**Arabidopsis thaliana At5g54000 – 2-oxoglutarate (2OG) and Fe(II)-dependent oxygenase superfamily protein [Q9FN27]**

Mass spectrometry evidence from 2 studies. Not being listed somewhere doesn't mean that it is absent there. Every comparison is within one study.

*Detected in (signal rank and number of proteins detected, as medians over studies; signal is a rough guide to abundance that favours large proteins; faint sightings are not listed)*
• seed; no. 2400 of 7800 (1 study)

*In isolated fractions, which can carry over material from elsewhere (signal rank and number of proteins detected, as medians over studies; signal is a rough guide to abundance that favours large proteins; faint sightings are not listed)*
• seed, monosomes; no. 1000 of 5900 (1 study)
• seed, polysomes; no. 1500 of 5300 (1 study)

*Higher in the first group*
• Cvi-0 vs Col-0, imbibed seeds, monosomal fraction [seeds of Arabidopsis thaliana accession Cvi-0 vs seeds of Arabidopsis thaliana accession Col-0]: quantified only in Cvi IM mono (n=3)
• Cvi-0 vs Col-0, imbibed seeds, polysomal fraction [seeds of Arabidopsis thaliana accession Cvi-0 vs seeds of Arabidopsis thaliana accession Col-0]: quantified only in Cvi IM poly (n=3)

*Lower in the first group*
• imbibed (48 h) vs after-ripened seeds, monosomal fraction [seeds of Arabidopsis thaliana accession Col-0]: quantified only in Col AR mono (n=3)
• imbibed (48 h) vs freshly harvested seeds, polysomal fraction [seeds of Arabidopsis thaliana accession Col-0]: quantified only in Col FH poly (n=3)